**H2AC18 Histone H2A in Canis lupus [J9P0L5]**

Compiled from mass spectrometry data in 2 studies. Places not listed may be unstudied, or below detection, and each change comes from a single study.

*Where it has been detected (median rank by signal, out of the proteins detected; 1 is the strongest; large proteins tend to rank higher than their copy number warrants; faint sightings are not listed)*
- mammary tumor | no. 7 of 2000 (1 study)

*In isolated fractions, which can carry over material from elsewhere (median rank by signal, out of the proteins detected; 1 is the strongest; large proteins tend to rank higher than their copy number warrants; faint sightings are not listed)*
- distal colon, mucus | no. 20 of 3600 (1 study)
- duodenum, mucus | no. 34 of 3300 (1 study)
- ileum, mucus | no. 34 of 3100 (1 study)
- jejunum, mucus | no. 40 of 3500 (1 study)
- cecum, mucus | no. 45 of 2700 (1 study)
- proximal colon, mucus | no. 51 of 3200 (1 study)